## Oryza sativa Os05g0401000, Os05g0401000 protein

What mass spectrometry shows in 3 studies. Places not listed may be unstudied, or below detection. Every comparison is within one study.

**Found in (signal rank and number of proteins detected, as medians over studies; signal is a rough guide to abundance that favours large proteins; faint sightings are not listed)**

- shoot (Oryza sativa with Rhizoctonia solani)	rank 2600 of 4300 (1 study)
- leaf	rank 3500 of 7700 (2 studies, 2100 to 4900)
- shoot	rank 2800 of 4300 (1 study)

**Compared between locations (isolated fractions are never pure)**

- Oryza sativa | seed vs leaf | 5x lower (n=3)